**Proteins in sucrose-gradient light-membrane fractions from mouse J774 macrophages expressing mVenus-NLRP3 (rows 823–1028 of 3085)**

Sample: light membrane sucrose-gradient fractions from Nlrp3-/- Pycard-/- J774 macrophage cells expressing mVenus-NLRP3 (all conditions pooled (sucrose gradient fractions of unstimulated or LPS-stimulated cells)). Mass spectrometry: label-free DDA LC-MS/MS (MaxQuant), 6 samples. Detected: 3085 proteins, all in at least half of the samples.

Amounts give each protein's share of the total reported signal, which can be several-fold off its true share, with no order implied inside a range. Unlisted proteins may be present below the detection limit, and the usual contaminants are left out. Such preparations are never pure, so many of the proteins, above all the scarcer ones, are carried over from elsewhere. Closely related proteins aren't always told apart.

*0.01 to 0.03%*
gene,name,annotated_in
Aaas,Aladin,nucleus and nuclear pore complex
Acbd5,Acyl-CoA-binding domain-containing protein 5,peroxisome
Acly,ATP-citrate synthase,cytoplasm and cytosol
Acot8,Acyl-coenzyme A thioesterase 8,peroxisome
Actbl2,Beta-actin-like protein 2,cytoplasm and cytoskeleton
Ahsa1,Activator of 90 kDa heat shock protein ATPase homolog 1,cytoplasm and cytosol
Alox5,Polyunsaturated fatty acid 5-lipoxygenase,cytoplasm and nucleus
Anxa5,Annexin A5,
Ap2s1,AP-2 complex subunit sigma,cell membrane and membrane
Arf5,ADP-ribosylation factor 5,Golgi and cytoplasm
Arhgap17,Rho GTPase-activating protein 17,membrane and cytoplasm
Arl6ip1,ADP-ribosylation factor-like protein 6-interacting protein 1,endomembrane system and endoplasmic reticulum
Arl8b,ADP-ribosylation factor-like protein 8B,late endosome membrane and lysosome
Asah1,Acid ceramidase,lysosome and secreted
Atp5pb,"ATP synthase peripheral stalk subunit b, mitochondrial",mitochondrion
Atp5pd,"ATP synthase peripheral stalk subunit d, mitochondrial",mitochondrion
Atp6v0c,V-type proton ATPase 16 kDa proteolipid subunit c,cytoplasmic vesicle and clathrin-coated vesicle membrane
Atp6v0d1,V-type proton ATPase subunit d 1,membrane and lysosome
Atp6v1f,V-type proton ATPase subunit F,cytoplasmic vesicle and secretory vesicle
Atp7a,Copper-transporting ATPase 1,Golgi and cell membrane
Atxn2,Ataxin-2,cytoplasm
Bax,Apoptosis regulator BAX,mitochondrion and cytoplasm
Bcas2,Pre-mRNA-splicing factor SPF27,nucleus and nucleolus
Bsg,Basigin,cell membrane and photoreceptor inner segment
C1qc,Complement C1q subcomponent subunit C,secreted and cell surface
Cad,Multifunctional protein CAD,cytoplasm and nucleus
Cadm1,Cell adhesion molecule 1,cell membrane and synaptic cell membrane
Camk2d,Calcium/calmodulin-dependent protein kinase type II subunit delta,cell membrane and sarcolemma
Cars1,"Cysteine--tRNA ligase, cytoplasmic",cytoplasm
Ccdc22,Coiled-coil domain-containing protein 22,endosome and cytoplasm
Cd74,H-2 class II histocompatibility antigen gamma chain,late endosome and lysosome
Cd9,CD9 antigen,cell membrane and membrane
Cers5,Ceramide synthase 5,endoplasmic reticulum
Cisd2,CDGSH iron-sulfur domain-containing protein 2,endoplasmic reticulum and mitochondrion
Cnot2,CCR4-NOT transcription complex subunit 2,cytoplasm and nucleus
Cnpy4,Protein canopy homolog 4,secreted
Copz1,Coatomer subunit zeta-1,cytoplasm and Golgi
Cpsf1,Cleavage and polyadenylation specificity factor subunit 1,nucleus and nucleoplasm
Cpsf2,Cleavage and polyadenylation specificity factor subunit 2,nucleus
Cse1l,Exportin-2,cytoplasm and nucleus
Csnk2a2,Casein kinase II subunit alpha',nucleus and cytoplasm
Ctss,Cathepsin S,lysosome and secreted
Cybc1,Cytochrome b-245 chaperone 1,endoplasmic reticulum
Dctn2,Dynactin subunit 2,cytoplasm and cytoskeleton
Dnajc3,DnaJ homolog subfamily C member 3,endoplasmic reticulum
Ehd1,EH domain-containing protein 1,recycling endosome membrane and early endosome membrane
Eif2b1,Translation initiation factor eIF2B subunit alpha,cytoplasm and cytosol
Emc7,Endoplasmic reticulum membrane protein complex subunit 7,endoplasmic reticulum
Faf2,FAS-associated factor 2,cytoplasm and lipid droplet
Fam98a,Protein FAM98A,
Fkbp8,Peptidyl-prolyl cis-trans isomerase FKBP8,mitochondrion
Flii,Protein flightless-1 homolog,nucleus and cytoplasm
Gemin5,Gem-associated protein 5,nucleus and nucleoplasm
Get3,ATPase GET3,cytoplasm and endoplasmic reticulum
Gigyf2,GRB10-interacting GYF protein 2,
Git2,ARF GTPase-activating protein GIT2,
Gnb1,Guanine nucleotide-binding protein G(I)/G(S)/G(T) subunit beta-1,
Gpi,Glucose-6-phosphate isomerase,cytoplasm and secreted
Grn,Progranulin,secreted and lysosome
Gsn,Gelsolin,cytoplasm and cytoskeleton
H1-4,Histone H1.4,nucleus and chromosome
Hacd3,Very-long-chain (3R)-3-hydroxyacyl-CoA dehydratase 3,endoplasmic reticulum
Hmgb1,High mobility group protein B1,nucleus and cytoplasm
Hnrnpdl,Heterogeneous nuclear ribonucleoprotein D-like,nucleus and cytoplasm
Ifi207,Interferon activated gene 207,
Ilf2,Interleukin enhancer-binding factor 2,nucleus and nucleolus
Ilf3,Interleukin enhancer-binding factor 3,nucleus and nucleolus
Ipo7,Importin-7,cytoplasm and nucleus
Irag2,"Inositol 1,4,5-triphosphate receptor associated 2",cytoplasm and endoplasmic reticulum
Itga4,Integrin alpha-4,membrane
Itga5,Integrin alpha-5,cell membrane and cell junction
Khsrp,Far upstream element-binding protein 2,nucleus and cytoplasm
Kif27,Kinesin-like protein KIF27,cytoplasm and cytoskeleton
Lamtor5,Ragulator complex protein LAMTOR5,lysosome and cytoplasm
Larp1,La-related protein 1,cytoplasm and cytoplasmic granule
Ldha,L-lactate dehydrogenase A chain,cytoplasm
Lsm12,Protein LSM12,cytoplasm
Lsm14a,Protein LSM14 homolog A,cytoplasm and p-body
Ltv1,Protein LTV1 homolog,
Mcm3,DNA replication licensing factor MCM3,nucleus and chromosome
Mia3,Transport and Golgi organization protein 1 homolog,endoplasmic reticulum
Mmgt1,ER membrane protein complex subunit 5,endoplasmic reticulum and Golgi
Mtdh,Protein LYRIC,endoplasmic reticulum and nucleus
Mycbp2,E3 ubiquitin-protein ligase MYCBP2,nucleus and cell projection
Naa16,"N-alpha-acetyltransferase 16, NatA auxiliary subunit",
Napa,Alpha-soluble NSF attachment protein,cell membrane
Ncbp1,Nuclear cap-binding protein subunit 1,nucleus and cytoplasm
Ndc1,Nucleoporin NDC1,nucleus and nuclear pore complex
Nmt2,Glycylpeptide N-tetradecanoyltransferase 2,cytoplasm and membrane
Npm3,Nucleoplasmin-3,nucleus and nucleolus
Nufip2,FMR1-interacting protein NUFIP2,nucleus and cytoplasm
Odr4,Protein odr-4 homolog,membrane
Pcyox1,Prenylcysteine oxidase 1,lysosome
Pcyox1l,Prenylcysteine oxidase 1-like,secreted
Pfn1,Profilin-1,cytoplasm and cytoskeleton
Pik3c2a,Phosphatidylinositol 4-phosphate 3-kinase C2 domain-containing subunit alpha,cell membrane and cytoplasmic vesicle
Plrg1,Pleiotropic regulator 1,nucleus
Polr2a,DNA-directed RNA polymerase II subunit RPB1,nucleus and cytoplasm
Preb,Guanine nucleotide-exchange factor SEC12,endoplasmic reticulum and nucleus
Prpf6,Pre-mRNA-processing factor 6,nucleus and nucleoplasm
Psma2,Proteasome subunit alpha type-2,cytoplasm and nucleus
Psma3,Proteasome subunit alpha type-3,cytoplasm and nucleus
Psmb1,Proteasome subunit beta type-1,cytoplasm and nucleus
Puf60,Poly(U)-binding-splicing factor PUF60,nucleus
Pum2,Pumilio homolog 2,cytoplasm and cytoplasmic granule
Rab21,Ras-related protein Rab-21,endoplasmic reticulum and Golgi
Rab3gap2,Rab3 GTPase-activating protein non-catalytic subunit,cytoplasm and endoplasmic reticulum
Rab9a,Ras-related protein Rab-9A,cell membrane and endoplasmic reticulum
Rad21,Double-strand-break repair protein rad21 homolog,nucleus and chromosome
Ran,GTP-binding nuclear protein Ran,nucleus and cytoplasm
Raver1,Ribonucleoprotein PTB-binding 1,nucleus and cytoplasm
Rbm14,RNA-binding protein 14,nucleus and nucleolus
Rbm15,RNA-binding protein 15,nucleus and nucleoplasm
Rbm27,RNA-binding protein 27,cytoplasm and nucleus
Rbm6,RNA binding motif protein 6,
Rfc3,Replication factor C subunit 3,nucleus
Rhoa,Transforming protein RhoA,cell membrane and cytoplasm
Riok2,Serine/threonine-protein kinase RIO2,cytoplasm
Riox2,Ribosomal oxygenase 2,nucleus and nucleolus
Scfd1,Sec1 family domain-containing protein 1,cytoplasm and endoplasmic reticulum
Sec61b,Protein transport protein Sec61 subunit beta,endoplasmic reticulum
Septin2,Septin-2,cytoplasm and cytoskeleton
Sf3a2,Splicing factor 3A subunit 2,nucleus
Shank3,SH3 and multiple ankyrin repeat domains protein 3,cytoplasm and synapse
Skic8,Superkiller complex protein 8,nucleus and cytoplasm
Snrpb2,U2 small nuclear ribonucleoprotein B'',nucleus
Snrpc,U1 small nuclear ribonucleoprotein C,nucleus
Snrpe,Small nuclear ribonucleoprotein E,cytoplasm and cytosol
Snrpn/Snrpb,Small nuclear ribonucleoprotein-associated protein N,nucleus
Snx27,Sorting nexin-27,early endosome membrane and cytoplasm
Snx3,Sorting nexin-3,early endosome and cytoplasmic vesicle
Snx8,Sorting nexin-8,early endosome membrane
Spcs3,Signal peptidase complex subunit 3,endoplasmic reticulum
Specc1,Cytospin-B,nucleus and membrane
Sqle,Squalene monooxygenase,microsome membrane and endoplasmic reticulum
Srsf5,Serine/arginine-rich splicing factor 5,nucleus
Strn,Striatin,cytoplasm and membrane
Stt3b,Dolichyl-diphosphooligosaccharide--protein glycosyltransferase subunit STT3B,endoplasmic reticulum
Stx7,Syntaxin-7,early endosome membrane
Tmem14c,Transmembrane protein 14C,mitochondrion
Tmem33,Transmembrane protein 33,endoplasmic reticulum and melanosome
Tmx2,Thioredoxin-related transmembrane protein 2,endoplasmic reticulum and mitochondrion
Tpm3,Tropomyosin alpha-3 chain,cytoplasm and cytoskeleton
Trim56,E3 ubiquitin-protein ligase TRIM56,cytoplasm
Trmt112,Multifunctional methyltransferase subunit TRM112-like protein,nucleus and nucleoplasm
Tubgcp4,Gamma-tubulin complex component 4,cytoplasm and cytoskeleton
Twf2,Twinfilin-2,cytoplasm and cytoskeleton
U2surp,U2 snRNP-associated SURP motif-containing protein,nucleus
Unc93b1,Protein unc-93 homolog B1,endoplasmic reticulum and endosome
Usp14,Ubiquitin carboxyl-terminal hydrolase 14,cytoplasm and cell membrane
Virma,Protein virilizer homolog,nucleus and nucleoplasm
Vma12,Vacuolar ATPase assembly protein VMA12,cytoplasmic vesicle and copi-coated vesicle membrane
Vmp1,Vacuole membrane protein 1,endoplasmic reticulum and cell membrane
Vps16,Vacuolar protein sorting-associated protein 16 homolog,late endosome membrane and lysosome
Vps26b,Vacuolar protein sorting-associated protein 26B,cytoplasm and membrane
Washc4,WASH complex subunit 4,early endosome
Wdfy2,WD repeat and FYVE domain-containing protein 2,endosome and early endosome
Wdr18,WD repeat-containing protein 18,nucleus and nucleolus
Wdr82,WD repeat-containing protein 82,nucleus and chromosome
Xab2,Pre-mRNA-splicing factor SYF1,nucleus
Ywhah,14-3-3 protein eta,cytoplasm

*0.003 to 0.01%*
gene,protein_name,annotated_in
Adam10,Disintegrin and metalloproteinase domain-containing protein 10,cell membrane and Golgi
Atm,Serine-protein kinase ATM,nucleus and cytoplasmic vesicle
Atp2a3,Sarcoplasmic/endoplasmic reticulum calcium ATPase 3,endoplasmic reticulum and sarcoplasmic reticulum membrane
Atp6v0a1,V-type proton ATPase 116 kDa subunit a 1,cytoplasmic vesicle and clathrin-coated vesicle membrane
Btf3l4,Transcription factor BTF3 homolog 4,
Cand1,Cullin-associated NEDD8-dissociated protein 1,cytoplasm and nucleus
Dera,Deoxyribose-phosphate aldolase,cytoplasm and cytoplasmic granule
Dgcr8,Microprocessor complex subunit DGCR8,nucleus and nucleolus
Dhrs7b,Dehydrogenase/reductase SDR family member 7B,endoplasmic reticulum
Eif1ax,"Eukaryotic translation initiation factor 1A, X-chromosomal",cytoplasm
Emc3,ER membrane protein complex subunit 3,endoplasmic reticulum
Erh,Enhancer of rudimentary homolog,nucleus
Hcfc1,Host cell factor 1,nucleus and cytoplasm
Hmgn2,Non-histone chromosomal protein HMG-17,nucleus and cytoplasm
Ifi204,Interferon-activable protein 204,nucleus and nucleolus
Inpp5d,"Phosphatidylinositol 3,4,5-trisphosphate 5-phosphatase 1",cytoplasm and cell membrane
Kif2a,Kinesin-like protein KIF2A,cytoplasm and cytoskeleton
Lgmn,Legumain,lysosome
Mcm5,DNA replication licensing factor MCM5,nucleus and chromosome
Mfsd10,Major facilitator superfamily domain-containing protein 10,nucleus and cell membrane
Mia2,Melanoma inhibitory activity protein 2,endoplasmic reticulum
Myef2,Myelin expression factor 2,nucleus
Parp9,Protein mono-ADP-ribosyltransferase PARP9,cytoplasm and cytosol
Pgd,"6-phosphogluconate dehydrogenase, decarboxylating",cytoplasm
Pum1,Pumilio homolog 1,cytoplasm and p-body
Rab8b,Ras-related protein Rab-8B,cell membrane and cytoplasmic vesicle
Rae1,mRNA export factor,cytoplasm and nucleus
Ranbp2,E3 SUMO-protein ligase RanBP2,nucleus and nuclear pore complex
Rbm8a,RNA-binding protein 8A,nucleus and cytoplasm
Ripk3,Receptor-interacting serine/threonine-protein kinase 3,cytoplasm and cytosol
Septin7,Septin-7,cytoplasm and chromosome
Sf1,Splicing factor 1,nucleus
Snx1,Sorting nexin-1,endosome membrane and Golgi
Spcs1,Signal peptidase complex subunit 1,endoplasmic reticulum
Srp54,Signal recognition particle subunit SRP54,nucleus and cytoplasm
Ssr3,Translocon-associated protein subunit gamma,endoplasmic reticulum
Tmed4,Transmembrane emp24 domain-containing protein 4,endoplasmic reticulum
Tnpo1,Transportin-1,cytoplasm and nucleus
Ufsp2,Ufm1-specific protease 2,endoplasmic reticulum and cytoplasm
Upf2,Regulator of nonsense transcripts 2,cytoplasm and perinuclear region
Vps26a,Vacuolar protein sorting-associated protein 26A,cytoplasm and endosome membrane
Washc5,WASH complex subunit 5,cytoplasm and cytosol
Wdr33,pre-mRNA 3' end processing protein WDR33,nucleus
Wdr5,WD repeat-containing protein 5,nucleus
Xpo1,Exportin-1,cytoplasm and nucleus